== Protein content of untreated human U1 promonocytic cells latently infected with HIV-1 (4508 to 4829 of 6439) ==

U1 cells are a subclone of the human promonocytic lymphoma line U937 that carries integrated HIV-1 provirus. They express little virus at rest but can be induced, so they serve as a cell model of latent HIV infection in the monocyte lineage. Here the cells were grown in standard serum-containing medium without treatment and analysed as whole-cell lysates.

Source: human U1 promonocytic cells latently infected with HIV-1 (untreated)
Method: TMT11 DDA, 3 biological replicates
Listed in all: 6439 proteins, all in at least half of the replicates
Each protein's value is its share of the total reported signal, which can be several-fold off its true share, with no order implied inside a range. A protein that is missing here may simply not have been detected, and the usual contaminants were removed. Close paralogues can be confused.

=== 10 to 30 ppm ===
ACTBL2
ADCY1
AFDN
AGPAT2
AGPAT3
AGTPBP1
AIDA
ALG13
ALOX5AP
AMPD3
ANKRD30A
AP1S2
APOBEC3C
ARMH3
ATG2B
ATG4B
ATP11A
ATP5MF
AZI2
BCR
BLTP3A
BORCS6
BRD8
BRPF1
BSDC1
BUB1
C11orf68
C1orf122
C1orf174
C3orf38
C8orf82
CAB39L
CCDC174
CD101
CDAN1
CDCA3
CEBPE
CENPC
CENPU
CEP350
CEP57
CFL2
CIB1
CKAP2L
CMC4
CNNM3
COMMD1
COMMD2
COQ3
COX19
CTU1
CUEDC2
CUTA
CYB5B
DCP2
DHRS11
DLGAP4
DNAH9
DPEP1
DPM3
DPP8
DSCC1
EAF1
ECSIT
EHBP1
ELOA
EMC6
EMILIN2
EP300
ESPL1
EYA3
FARS2
FBXO6
FNDC3A
FNDC3B
GATD1
GIPC1
GNG10
H3Y2
HACD2
HPS3
HS2ST1
ISOC2
KIF3A
LENG1
LYRM7
MALT1
MAN2A1
MARK2
MEN1
MORC2
MRPL30
MRPL54
MRPL55
MRPS10
MRPS24
MSL1
MYO19
MYOF
MZT1
MZT2B
NAB2
NCOA2
NCSTN
NDUFB8
NFKBIE
NKAP
NOMO3
NSUN6
OTUD4
OVCA2
PARP14
PIP4K2B
PNMA6E
POLR2F
POTEF
PPOX
PPP1CC
PRAF2
PRMT7
PRORP
PSMC3IP
PUS10
RAB29
RANBP9
RAPGEF6
RB1CC1
RCCD1
RICTOR
RNF146
RPL22L1
RPL36AL
RPTOR
S100A8
SCFD2
SELPLG
SEPTIN1
SGTB
SHPRH
SIKE1
SKP2
SLC25A30
SLC2A5
SOAT1
SP3
SPRYD7
STARD3NL
SYVN1
TARBP1
TBL1X
TDRD3
TIMP1
TMEM65
TOR1B
TRAPPC6A
TRIM27
TRIM59
TRMT61B
TSC22D2
TUBGCP4
TWSG1
TYW1
TYW3
UBE2D1
UBE2D3
UFM1
URGCP
VLDLR
VPS26C
VPS72
VRK2
VSIR
XIAP
ZFYVE1
ZFYVE16
ZNF143
ZNF24

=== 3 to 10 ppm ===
ABCC1
ADAM15
AFG2B
ALG8
ARL2BP
ARL6IP6
ATG5
ATR
ATRN
AURKAIP1
B3GAT3
BAG1
BARD1
BRD9
C11orf54
C19orf47
CCDC150
CCDC90B
CD59
CDK14
CENPP
CEP128
CEP152
CEP192
CEP97
CHKA
CHRAC1
CIAO3
CMC1
CWF19L2
CYP20A1
CYTH2
DGCR8
DYNLT3
EHHADH
EI24
EIF1
ERCC1
F8A1
FAAH
FADS1
FAM76A
FASTKD1
FBXL12
FBXO4
FHL1
FOXK2
GDE1
GHDC
GMEB2
GOLM2
GSE1
HINT3
HLA-E
HSBP1
HSH2D
ICMT
IFT57
IL17RA
ING1
JAK1
KCTD10
KIF13B
KLC2
LSM1
MANBA
MCRS1
MED27
MFSD1
MGAT5
MINPP1
MORF4L2
MRPS17
MRPS18B
MRPS25
MSRB2
MT1E
MTFP1
MTFR2
MYL6B
NAF1
NEPRO
NEU1
NFKBIB
NOL3
NSMCE2
NT5C
PARVB
PEX16
PHF2
PIGG
PIK3C2A
PLA2G15
PLD1
POLR3F
PREX1
RAB28
RAB31
RAP2B
RBIS
RIN1
RNASE3
RNASEH1
RNF169
RPP38
RRN3
SAMSN1
SDHD
SIRT5
SLC12A6
SPDL1
SRR
SSBP4
STAT5B
STK11IP
STX17
SYNJ1
TAF5
TANK
TBC1D10A
TFDP1
TGFBR1
TIMM17B
TMEM263
TNN
TOMM6
TRIOBP
TRPM7
TUT4
UBE2C
UBE2R2
USP13
UTP23
UTP25
UXS1
VAV2
VPS37A
WDR47
WDR81
WWP2
XIRP1
ZBTB7A
ZBTB8OS
ZFAND6
ZNF574